# Proteome of about 100 human PC-9 lung adenocarcinoma cells processed on a microfluidic chip [1-506 of 4554]

PC-9 is an adherent human lung adenocarcinoma cell line. About a hundred cells were captured by size in an integrated microfluidic chip, which lysed them and digested and desalted their proteins without transferring the sample. The peptides were measured by label-free data-independent acquisition mass spectrometry against a spectral library built for this cell line.

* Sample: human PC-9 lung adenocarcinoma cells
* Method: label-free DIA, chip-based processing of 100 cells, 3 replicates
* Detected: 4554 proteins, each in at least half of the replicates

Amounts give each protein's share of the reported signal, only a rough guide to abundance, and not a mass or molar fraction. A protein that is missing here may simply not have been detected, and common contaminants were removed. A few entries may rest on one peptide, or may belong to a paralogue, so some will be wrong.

Gene	Accession	Abundance (%)
H4C1	P62805	3.1
ACTB/ACTG1	P60709	3
EEF1A1/EEF1A1P5	P68104	2.5
KRT19	P08727	1.8
H2AC4/H2AC11/H2AC7/…	P04908	1.8
H3C1/H3-3A/H3-4/…	P68431	1.4
H2BC11/H2BC17/H2BC3/…	P06899	1.4
PKM	P14618	1.2
GAPDH	P04406	1.1
HSP90AB1	P08238	1
KRT8	P05787	0.95
TUBB4B	P68371	0.82
ACTBL2	Q562R1	0.8
KRT7	P08729	0.8
LDHA	P00338	0.78
ANXA2	P07355	0.75
TUBA1B	P68363	0.75
HSP90AA1	P07900	0.67
KRT18	P05783	0.62
PPIA	P62937	0.62
H1-2	P16403	0.61
LDHB	P07195	0.6
AKR1C1	Q04828	0.57
ALDOA	P04075	0.54
PRDX1	Q06830	0.52
HNRNPA2B1	P22626	0.48
HSPE1	P61604	0.45
UBB/UBC/RPS27A/…	P0CG47	0.4
HSPA8	P11142	0.4
HSPA1A/HSPA1B	P0DMV8	0.39
AKR1B1	P15121	0.39
HNRNPK	P61978	0.38
CFL1	P23528	0.37
SDHB	P21912	0.36
ANXA5	P08758	0.35
H1-5	P16401	0.31
RPS16	P62249	0.31
RPS3	P23396	0.31
HSPD1	P10809	0.29
ENO1	P06733	0.27
EIF4A1	P60842	0.27
YWHAB	P31946	0.27
TGM2	P21980	0.27
NCL	P19338	0.27
YWHAE	P62258	0.26
PFN1	P07737	0.26
TPM4	P67936	0.26
ANXA1	P04083	0.26
TXN	P10599	0.25
RPS9	P46781	0.24
RPL22	P35268	0.24
FLNA	P21333	0.24
RPS25	P62851	0.24
HNRNPC	P07910	0.24
PRDX6	P30041	0.23
PGK1	P00558	0.23
RDX	P35241	0.23
PLS3	P13797	0.22
EEF2	P13639	0.21
FNBP4	Q8N3X1	0.21
AHCY	P23526	0.2
ATP5F1A	P25705	0.2
PPIE	Q9UNP9	0.19
EEF1G	P26641	0.19
TUBB	P07437	0.19
MYL6	P60660	0.19
H2BC12/H2BC12L/H2BC5/…	O60814	0.19
RPL7	P18124	0.19
S100A10	P60903	0.19
YWHAZ	P63104	0.19
ATP5F1B	P06576	0.18
RAN	P62826	0.18
TKT	P29401	0.18
LMNA	P02545	0.17
GANAB	Q14697	0.17
ACTN1	P12814	0.17
ACTN4	O43707	0.17
G6PD	P11413	0.17
RPS13	P62277	0.17
MYH9	P35579	0.16
PDIA3	P30101	0.16
NME2	P22392	0.16
SET	Q01105	0.16
RPL11	P62913	0.16
ENO2	P09104	0.16
AHNAK	Q09666	0.15
EEF1D	P29692	0.15
SLC3A2	P08195	0.15
HSP90B1	P14625	0.15
RPSA	P08865	0.15
RPLP2	P05387	0.15
IARS1	P41252	0.15
TPM3	P06753	0.14
RTN4	Q9NQC3	0.14
UCHL1	P09936	0.14
RPL6	Q02878	0.14
HSPA5	P11021	0.14
RPS6	P62753	0.14
RPL35	P42766	0.14
HSPA9	P38646	0.13
UBA2	Q9UBT2	0.13
MDH2	P40926	0.13
XRCC6	P12956	0.13
FLNB	O75369	0.13
SUMO3/SUMO2/SUMO4	P55854	0.13
HNRNPU	Q00839	0.13
RPS4X	P62701	0.13
MSN	P26038	0.13
RPL27	P61353	0.12
FKBP4	Q02790	0.12
DYNC1H1	Q14204	0.12
RPL13A	P40429	0.12
RPS15A	P62244	0.12
RPL17	P18621	0.12
TALDO1	P37837	0.12
PHB1	P35232	0.12
LCP1	P13796	0.12
FAU	P62861	0.12
RPL38	P63173	0.12
HNRNPA1	P09651	0.12
PLEC	Q15149	0.12
COTL1	Q14019	0.12
CLIC1	O00299	0.12
MYL12B/MYL12A	O14950	0.12
S100A2	P29034	0.12
RPL12	P30050	0.12
RPL10A	P62906	0.12
TUBA4A	P68366	0.12
HMGA1	P17096	0.11
RAB7A	P51149	0.11
MDH1	P40925	0.11
DIRAS2	Q96HU8	0.11
ILF2	Q12905	0.11
CCT8	P50990	0.11
TUFM	P49411	0.11
RACK1	P63244	0.11
NAMPT	P43490	0.11
FSCN1	Q16658	0.11
RPL27A	P46776	0.11
STIP1	P31948	0.11
MGST1	P10620	0.11
NPM1	P06748	0.11
RPS19	P39019	0.11
DDX39A	O00148	0.11
RPL26L1	Q9UNX3	0.11
RPL7A	P62424	0.11
CCT3	P49368	0.11
SLC25A6	P12236	0.11
LGALS1	P09382	0.11
CCT2	P78371	0.11
RPS18	P62269	0.1
PABPC1	P11940	0.1
ARPC4	P59998	0.1
RPS8	P62241	0.1
ARF3/ARF1	P61204	0.1
FUS	P35637	0.098
STMN1	P16949	0.097
RPS26	P62854	0.097
XRCC5	P13010	0.097
RPS28	P62857	0.096
ANXA3	P12429	0.096
ATIC	P31939	0.095
UBE2V1	Q13404	0.095
PSMA7	O14818	0.095
PRDX5	P30044	0.094
OLA1	Q9NTK5	0.094
MYH14	Q7Z406	0.093
VCP	P55072	0.093
P4HB	P07237	0.093
CAPN2	P17655	0.092
RPS14	P62263	0.092
PPIB	P23284	0.09
PSMA4	P25789	0.09
S100P	P25815	0.09
HSPB1	P04792	0.09
RPS2	P15880	0.089
RPS10	P46783	0.089
RPS5	P46782	0.089
TXNRD1	Q16881	0.088
PDIA4	P13667	0.088
FKBP1A	P62942	0.088
RPLP0	P05388	0.088
TMEM109	Q9BVC6	0.087
MACROH2A1	O75367	0.087
CKAP4	Q07065	0.087
EFHD2	Q96C19	0.087
RPN1	P04843	0.087
VCL	P18206	0.086
SUB1	P53999	0.086
MTHFD1	P11586	0.085
CSE1L	P55060	0.085
EIF2S1	P05198	0.085
PTGES	O14684	0.083
RPL4	P36578	0.083
CANX	P27824	0.082
CCT6A	P40227	0.082
PSME1	Q06323	0.082
GSTP1	P09211	0.082
DDX21	Q9NR30	0.082
UBE2N	P61088	0.081
NEDD8	Q15843	0.081
SRSF6	Q13247	0.081
RUVBL2	Q9Y230	0.08
ETFB	P38117	0.08
GOT2	P00505	0.08
VIM	P08670	0.079
RCN1	Q15293	0.079
LSM3	P62310	0.078
H2AZ1/H2AZ2	P0C0S5	0.078
RPS3A	P61247	0.077
EFTUD2	Q15029	0.077
SERPINH1	P50454	0.076
GSTO1	P78417	0.076
DDX3X	O00571	0.076
PTMS	P20962	0.075
SLC25A5	P05141	0.075
PGD	P52209	0.075
PHGDH	O43175	0.075
CAP1	Q01518	0.074
RAB11B	Q15907	0.073
HNRNPM	P52272	0.073
RUVBL1	Q9Y265	0.072
RPL3	P39023	0.072
OAT	P04181	0.072
SYNCRIP	O60506	0.072
YWHAH	Q04917	0.072
BZW1	Q7L1Q6	0.072
VDAC2	P45880	0.071
ZZEF1	O43149	0.071
AHSA1	O95433	0.071
DDX5	P17844	0.069
EZR	P15311	0.068
RAD23B	P54727	0.068
FKBP2	P26885	0.068
DNAJC16	Q9Y2G8	0.068
CAPN1	P07384	0.067
HSD17B10	Q99714	0.067
C1QBP	Q07021	0.067
VDAC1	P21796	0.067
COX7A2	P14406	0.067
NAP1L1	P55209	0.067
LRPPRC	P42704	0.067
SPTAN1	Q13813	0.066
TPD52L2	O43399	0.066
ACTA2/ACTG2	P62736	0.066
CALU	O43852	0.066
ATP1A1	P05023	0.066
PA2G4	Q9UQ80	0.066
PHB2	Q99623	0.066
PSMB1	P20618	0.065
EIF4G1	Q04637	0.065
RPL18	Q07020	0.065
HNRNPH1	P31943	0.065
CTSD	P07339	0.065
PCNA	P12004	0.065
CCT5	P48643	0.064
FASN	P49327	0.064
WDR1	O75083	0.064
RPS20	P60866	0.064
ARF4	P18085	0.063
TCP1	P17987	0.063
RPS7	P62081	0.063
PGLS	O95336	0.063
HNRNPD	Q14103	0.062
CCT4	P50991	0.061
LRRC59	Q96AG4	0.061
LASP1	Q14847	0.061
PRMT1	Q99873	0.061
IQGAP1	P46940	0.061
GDI2	P50395	0.061
MYL6B	P14649	0.061
UBE2K	P61086	0.061
HMGB1	P09429	0.06
PRDX3	P30048	0.06
EIF4H	Q15056	0.06
CLTC	Q00610	0.059
RPL13	P26373	0.059
CCT7	Q99832	0.059
HSPH1	Q92598	0.059
SRSF1	Q07955	0.058
KHSRP	Q92945	0.058
RPL31	P62899	0.058
RPL14	P50914	0.058
RCC1	P18754	0.058
TFG	Q92734	0.057
S100A11	P31949	0.057
SFN	P31947	0.057
ANXA11	P50995	0.057
SHMT2	P34897	0.057
CALM1	P62158	0.057
SNRPD2	P62316	0.056
COX5B	P10606	0.056
PPA1	Q15181	0.056
YWHAG	P61981	0.056
APRT	P07741	0.056
PSMA6	P60900	0.056
CDK1	P06493	0.055
CSTB	P04080	0.055
HSPA4	P34932	0.055
PTGES3	Q15185	0.055
SPTBN1	Q01082	0.055
DDB1	Q16531	0.055
IMPDH2	P12268	0.055
PSMB6	P28072	0.055
DHX9	Q08211	0.054
RPL9	P32969	0.054
CTTN	Q14247	0.054
ERO1A	Q96HE7	0.054
PSAT1	Q9Y617	0.054
SHOC2	Q9UQ13	0.054
RPS11	P62280	0.053
EEF1B2	P24534	0.053
ALDH1A3	P47895	0.053
PGRMC1	O00264	0.053
DENR	O43583	0.053
EIF5A	P63241	0.052
HDGF	P51858	0.052
PSMA1	P25786	0.052
LMNB1	P20700	0.052
COX5A	P20674	0.051
CBX3	Q13185	0.051
PAICS	P22234	0.051
AKR1B10	O60218	0.051
RBMX	P38159	0.051
SND1	Q7KZF4	0.051
CD44	P16070	0.051
FABP5	Q01469	0.051
PARP1	P09874	0.05
MT-CO2	P00403	0.05
DLST	P36957	0.05
SNRPD3	P62318	0.05
RPS12	P25398	0.05
YBX3	P16989	0.049
RPN2	P04844	0.049
SNRNP70	P08621	0.049
HK1	P19367	0.049
PARK7	Q99497	0.049
EIF3B	P55884	0.049
SLC24A5	Q71RS6	0.049
SLC2A1	P11166	0.049
SYNE1	Q8NF91	0.049
RPL34	P49207	0.049
NASP	P49321	0.049
EIF2S2	P20042	0.048
PTBP1	P26599	0.048
NIBAN2	Q96TA1	0.048
EIF6	P56537	0.048
CALB2	P22676	0.048
FEN1	P39748	0.048
ST13	P50502	0.047
DTYMK	P23919	0.047
TBCA	O75347	0.047
VAT1	Q99536	0.047
S100A4	P26447	0.047
CAND1	Q86VP6	0.046
NQO1	P15559	0.046
RPL15	P61313	0.046
SFPQ	P23246	0.046
ELAVL1	Q15717	0.046
TPI1	P60174	0.046
U2AF2	P26368	0.046
PRDX2	P32119	0.046
BSG	P35613	0.046
SKP1	P63208	0.045
DARS1	P14868	0.045
PRKDC	P78527	0.045
RALY	Q9UKM9	0.045
MCM3	P25205	0.045
YWHAQ	P27348	0.045
UQCRFS1	P47985	0.045
PSMA5	P28066	0.045
APMAP	Q9HDC9	0.045
DDOST	P39656	0.044
GMPS	P49915	0.044
TARS1	P26639	0.044
ARPC2	O15144	0.044
USP14	P54578	0.044
DLD	P09622	0.044
LAMP1	P11279	0.044
ARHGDIB	P52566	0.044
TFRC	P02786	0.044
SRSF3	P84103	0.044
CEP192	Q8TEP8	0.044
PTGR1	Q14914	0.043
PFKP	Q01813	0.043
NME1	P15531	0.043
PDCD6IP	Q8WUM4	0.043
PSMC3	P17980	0.043
TTLL12	Q14166	0.043
ADK	P55263	0.043
EIF5	P55010	0.043
CNDP2	Q96KP4	0.042
MAT2A	P31153	0.042
SYPL1	Q16563	0.042
RAP1B	P61224	0.042
LBR	Q14739	0.042
HINT1	P49773	0.042
FARSB	Q9NSD9	0.041
MAP4	P27816	0.041
RPL5	P46777	0.041
MATR3	P43243	0.041
EIF4A3	P38919	0.041
SF3B2	Q13435	0.041
ANP32A	P39687	0.041
ACP1	P24666	0.041
PSMD2	Q13200	0.041
DPY30	Q9C005	0.041
FUBP1	Q96AE4	0.041
RAC1	P63000	0.041
ITGB1	P05556	0.04
PSMD1	Q99460	0.04
SNRPE	P62304	0.04
CUTA	O60888	0.04
PABPC4	Q13310	0.04
RNH1	P13489	0.04
ILF3	Q12906	0.04
GLRX3	O76003	0.04
DAD1	P61803	0.04
PCBP1	Q15365	0.04
EPHX1	P07099	0.04
HNRNPDL	O14979	0.04
TOP1	P11387	0.04
H2AC21	Q8IUE6	0.04
CAPNS1	P04632	0.039
GLO1	Q04760	0.039
EWSR1	Q01844	0.039
UGDH	O60701	0.039
SERPINB6	P35237	0.039
ANXA7	P20073	0.039
COX4I1	P13073	0.039
DSTN	P60981	0.039
SERPINB1	P30740	0.039
RPL8	P62917	0.038
ERP29	P30040	0.038
ITGA2	P17301	0.038
PCBP2	Q15366	0.038
EIF3J	O75822	0.038
PPP1CA	P62136	0.038
PGM1	P36871	0.038
RPS23	P62266	0.038
PYGB	P11216	0.038
DSE	Q9UL01	0.038
VPS35	Q96QK1	0.038
NPEPPS	P55786	0.038
MAPRE1	Q15691	0.038
TRAP1	Q12931	0.037
NACA	E9PAV3	0.037
PDAP1	Q13442	0.037
COPA	P53621	0.037
RPL23A	P62750	0.037
GOLGA3	Q08378	0.037
HNRNPA3	P51991	0.037
THOC2	Q8NI27	0.037
CAV1	Q03135	0.037
OTUB1	Q96FW1	0.037
DDX17	Q92841	0.036
DYNC1I2	Q13409	0.036
PDIA6	Q15084	0.036
EIF5B	O60841	0.036
TPM1	P09493	0.036
DDX1	Q92499	0.036
USP5	P45974	0.036
JPT2	Q9H910	0.036
GSR	P00390	0.036
HSD17B4	P51659	0.036
RAP2C	Q9Y3L5	0.036
MAP1B	P46821	0.036
DHX15	O43143	0.035
RSL1D1	O76021	0.035
PAK2	Q13177	0.035
SQOR	Q9Y6N5	0.035
HNRNPR	O43390	0.035
CDC42EP3	Q9UKI2	0.035
RPL35A	P18077	0.034
ACSL3	O95573	0.034
GART	P22102	0.034
CAPZA1	P52907	0.034
PSMA3	P25788	0.034
SF3B1	O75533	0.034
PPIF	P30405	0.034
EIF3A	Q14152	0.034
ZYX	Q15942	0.034
PSMC2	P35998	0.034
CNN2	Q99439	0.034
PPP2R1A	P30153	0.034
SAR1A	Q9NR31	0.034
HM13	Q8TCT9	0.034
SERBP1	Q8NC51	0.034
EIF3D	O15371	0.034
SRSF2	Q01130	0.034
PEBP1	P30086	0.033
RAB5A	P20339	0.033
MAL2	Q969L2	0.033
GLOD4	Q9HC38	0.033
CHCHD2	Q9Y6H1	0.033
RBBP4	Q09028	0.033
AK2	P54819	0.033
KPNA2	P52292	0.033
SEC61B	P60468	0.033
NOP2	P46087	0.033
CMPK1	P30085	0.033
PSMC5	P62195	0.033
LGALS3BP	Q08380	0.033
NSUN2	Q08J23	0.033
TRIP13	Q15645	0.033
EBNA1BP2	Q99848	0.033

Histones, actin, elongation factor 1-alpha and glycolytic enzymes such as pyruvate kinase, GAPDH and lactate dehydrogenase lead the list. The simple-epithelial keratins 19, 8, 7 and 18 all rank near the top, as expected for an adenocarcinoma line. With input this small, mainly the more abundant proteins are measured reliably.